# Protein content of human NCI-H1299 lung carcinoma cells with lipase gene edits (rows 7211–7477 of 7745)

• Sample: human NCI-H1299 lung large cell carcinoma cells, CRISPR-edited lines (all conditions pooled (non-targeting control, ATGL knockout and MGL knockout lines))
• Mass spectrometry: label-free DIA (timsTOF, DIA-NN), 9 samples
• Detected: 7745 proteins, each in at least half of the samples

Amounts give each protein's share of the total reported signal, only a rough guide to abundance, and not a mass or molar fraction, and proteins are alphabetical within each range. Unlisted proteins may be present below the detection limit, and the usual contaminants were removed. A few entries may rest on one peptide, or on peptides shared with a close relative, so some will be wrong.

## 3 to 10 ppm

| Gene | Accession |
| --- | --- |
| ABHD5 | Q8WTS1 |
| ADAM22 | Q9P0K1 |
| ADAT1 | Q9BUB4 |
| ADGRL1 | O94910 |
| ADGRL2 | O95490 |
| AMIGO2 | Q86SJ2 |
| ANAPC11 | Q9NYG5 |
| ANKRD2 | Q9GZV1 |
| ANKRD54 | Q6NXT1 |
| APOBEC3F | Q8IUX4 |
| ARHGAP39 | Q9C0H5 |
| ARHGEF5 | Q12774 |
| ARID4A | P29374 |
| ASB8 | Q9H765 |
| ASNSD1 | Q9NWL6 |
| ASS1 | P00966 |
| ATAD2B | Q9ULI0 |
| ATF2 | P15336 |
| BAZ2B | Q9UIF8 |
| BTRC | Q9Y297 |
| C12orf60 | Q5U649 |
| C2CD2 | Q9Y426 |
| C2CD3 | Q4AC94 |
| CASP8AP2 | Q9UKL3 |
| CCDC102B | Q68D86 |
| CCDC138 | Q96M89 |
| CCDC15 | Q0P6D6 |
| CCPG1 | Q9ULG6 |
| CDKN1B | P46527 |
| CENPM | Q9NSP4 |
| CENPX | A8MT69 |
| CEP120 | Q8N960 |
| CFAP57 | Q96MR6 |
| CLEC16A | Q2KHT3 |
| CLIP2 | Q9UDT6 |
| CLN3 | Q13286 |
| CMC1 | Q7Z7K0 |
| CNEP1R1 | Q8N9A8 |
| CNIH1 | O95406 |
| CNKSR2 | Q8WXI2 |
| CNTLN | Q9NXG0 |
| COL6A1 | P12109 |
| COX18 | Q8N8Q8 |
| CPAP | Q9HC77 |
| CRADD | P78560 |
| CRTC3 | Q6UUV7 |
| CTF1 | Q16619 |
| DALRD3 | Q5D0E6 |
| DCUN1D4 | Q92564 |
| DOCK8 | Q8NF50 |
| DOLK | Q9UPQ8 |
| DTX2 | Q86UW9 |
| DXO | O77932 |
| E2F6 | O75461 |
| EFHD1 | Q9BUP0 |
| EFR3B | Q9Y2G0 |
| EIF1B | O60739 |
| EIF2AK3 | Q9NZJ5 |
| ELAC1 | Q9H777 |
| ELK1 | P19419 |
| ENC1 | O14682 |
| EPC1 | Q9H2F5 |
| ERO1B | Q86YB8 |
| ETFRF1 | Q6IPR1 |
| FAM107B | Q9H098 |
| FAM118A | Q9NWS6 |
| FAM161A | Q3B820 |
| FAM200A | Q8TCP9 |
| FAM234A | Q9H0X4 |
| FBLIM1 | Q8WUP2 |
| FBXL4 | Q9UKA2 |
| FEM1A | Q9BSK4 |
| FGFR1OP2 | Q9NVK5 |
| FGGY | Q96C11 |
| FHOD3 | Q2V2M9 |
| FOXC1 | Q12948 |
| FOXP4 | Q8IVH2 |
| FXYD5 | Q96DB9 |
| GAB2 | Q9UQC2 |
| GATA6 | Q92908 |
| GLIPR1 | P48060 |
| GLUL | P15104 |
| GPSM2 | P81274 |
| HACD1 | B0YJ81 |
| HAPSTR1 | Q14CZ0 |
| HASPIN | Q8TF76 |
| HDAC5 | Q9UQL6 |
| IAH1 | Q2TAA2 |
| IFT20 | Q8IY31 |
| IFT70B | Q8N4P2 |
| IFT88 | Q13099 |
| IGFBP4 | P22692 |
| ILRUN | Q9H6K1 |
| IQCJ-SCHIP1/SCHIP1 | B3KU38 |
| IREB2 | P48200 |
| ITM2C | Q9NQX7 |
| KBTBD7 | Q8WVZ9 |
| KCTD18 | Q6PI47 |
| KDELR1 | P24390 |
| KDM2B | Q8NHM5 |
| KDM4B | O94953 |
| KIAA0586 | Q9BVV6 |
| KIF16B | Q96L93 |
| KIF1C | O43896 |
| LAMB2 | P55268 |
| LATS2 | Q9NRM7 |
| LECT2 | O14960 |
| LMBRD2 | Q68DH5 |
| LRP6 | O75581 |
| LTBP1 | Q14766 |
| LZTS2 | Q9BRK4 |
| MAGEF1 | Q9HAY2 |
| MAP3K15 | Q6ZN16 |
| MAP3K3 | Q99759 |
| MAST2 | Q6P0Q8 |
| MBD4 | O95243 |
| MBD6 | Q96DN6 |
| MED19 | A0JLT2 |
| MED31 | Q9Y3C7 |
| METTL18 | O95568 |
| METTL8 | Q9H825 |
| MIEF2 | Q96C03 |
| MINK1 | Q8N4C8 |
| MKRN3 | Q13064 |
| MLXIP | Q9HAP2 |
| MMP24OS | A0A0U1RRL7 |
| MPV17 | P39210 |
| MRFAP1L2 | B2RBV5 |
| MSANTD3 | Q96H12 |
| MTBP | Q96DY7 |
| MTCL3 | Q5TF21 |
| MTMR4 | Q9NYA4 |
| MTRF1 | O75570 |
| N4BP1 | O75113 |
| NACA2 | Q9H009 |
| NADK | O95544 |
| NAXD | Q8IW45 |
| NEK2 | P51955 |
| NICOL1 | Q5BLP8 |
| NIPA2 | Q8N8Q9 |
| OSCP1 | Q8WVF1 |
| PASD1 | Q8IV76 |
| PCGF1 | Q9BSM1 |
| PCMTD2 | Q9NV79 |
| PCNX1 | Q96RV3 |
| PEX13 | Q92968 |
| PHC3 | Q8NDX5 |
| PHF20L1 | A8MW92 |
| PIMREG | Q9BSJ6 |
| PLCD1 | P51178 |
| PLEKHM1 | Q9Y4G2 |
| PLK4 | O00444 |
| POMGNT2 | Q8NAT1 |
| PPP1R16A | Q96I34 |
| PPP1R3D | O95685 |
| PPP2R3A | Q06190 |
| PRDM8 | Q9NQV8 |
| PRKACG | P22612 |
| PRR12 | Q9ULL5 |
| PSENEN | Q9NZ42 |
| PTPRS | Q13332 |
| PXMP4 | Q9Y6I8 |
| RAB11FIP2 | Q7L804 |
| RASSF7 | Q02833 |
| RBBP8 | Q99708 |
| RBM48 | Q5RL73 |
| RCHY1 | Q96PM5 |
| RESF1 | Q9HCM1 |
| RILP | Q96NA2 |
| RNF170 | Q96K19 |
| RNF6 | Q9Y252 |
| RNLS | Q5VYX0 |
| RP9 | Q8TA86 |
| RTN1 | Q16799 |
| RUBCN | Q92622 |
| RWDD2B | P57060 |
| RXRA | P19793 |
| S100PBP | Q96BU1 |
| SAP30L | Q9HAJ7 |
| SAV1 | Q9H4B6 |
| SDCCAG8 | Q86SQ7 |
| SDHAF1 | A6NFY7 |
| SEMA3E | O15041 |
| SENP2 | Q9HC62 |
| SERPINB7 | O75635 |
| SERPINI1 | Q99574 |
| SETD1B | Q9UPS6 |
| SFMBT1 | Q9UHJ3 |
| SH3RF1 | Q7Z6J0 |
| SHQ1 | Q6PI26 |
| SIAE | Q9HAT2 |
| SIKE1 | Q9BRV8 |
| SLC16A2 | P36021 |
| SLC25A40 | Q8TBP6 |
| SLC25A52/SLC25A51 | Q3SY17 |
| SLC35C2 | Q9NQQ7 |
| SLC39A7 | Q92504 |
| SMAGP | Q0VAQ4 |
| SMIM26 | A0A096LP01 |
| SMO | Q99835 |
| SNTA1 | Q13424 |
| SNX18 | Q96RF0 |
| SNX21 | Q969T3 |
| SOHLH2 | Q9NX45 |
| SPHK2 | Q9NRA0 |
| SPRED2 | Q7Z698 |
| STING1 | Q86WV6 |
| STRADA | Q7RTN6 |
| STX1A | Q16623 |
| STX2 | P32856 |
| STYXL1 | Q9Y6J8 |
| SUMF1 | Q8NBK3 |
| SUV39H2 | Q9H5I1 |
| SYNE3 | Q6ZMZ3 |
| SZT2 | Q5T011 |
| TAPBPL | Q9BX59 |
| TATDN2 | Q93075 |
| TBX18 | O95935 |
| TCF19 | Q9Y242 |
| THAP4 | Q8WY91 |
| TIMM17A | Q99595 |
| TMCC1 | O94876 |
| TMEM168 | Q9H0V1 |
| TMEM41B | Q5BJD5 |
| TMEM44 | Q2T9K0 |
| TMEM59 | Q9BXS4 |
| TMEM69 | Q5SWH9 |
| TMEM9 | Q9P0T7 |
| TNFAIP3 | P21580 |
| TNFRSF10B | O14763 |
| TNFRSF10D | Q9UBN6 |
| TNRC6C | Q9HCJ0 |
| TOP1MT | Q969P6 |
| TRIM13 | O60858 |
| TRIM37 | O94972 |
| TRIM46 | Q7Z4K8 |
| TRMT44 | Q8IYL2 |
| TROAP | Q12815 |
| TSPAN6 | O43657 |
| TTC21A | Q8NDW8 |
| TTC3 | P53804 |
| TTC33 | Q6PID6 |
| TTC7A | Q9ULT0 |
| TULP4 | Q9NRJ4 |
| UBALD2 | Q8IYN6 |
| UBE3D | Q7Z6J8 |
| UGGT2 | Q9NYU1 |
| VAMP4 | O75379 |
| VDR | P11473 |
| VGLL4 | Q14135 |
| XXYLT1 | Q8NBI6 |
| XYLB | O75191 |
| ZBED1 | O96006 |
| ZDHHC3 | Q9NYG2 |
| ZFP30 | Q9Y2G7 |
| ZFP82 | Q8N141 |
| ZHX1-C8orf76/C8orf76 | Q96EF9 |
| ZKSCAN4 | Q969J2 |
| ZNF121 | P58317 |
| ZNF131 | P52739 |
| ZNF16 | P17020 |
| ZNF354A | O60765 |
| ZNF654 | Q8IZM8 |
| ZNF689 | Q96CS4 |
| ZNF770 | Q6IQ21 |
| ZNF829 | Q3KNS6 |
| ZRSR2 | Q15696 |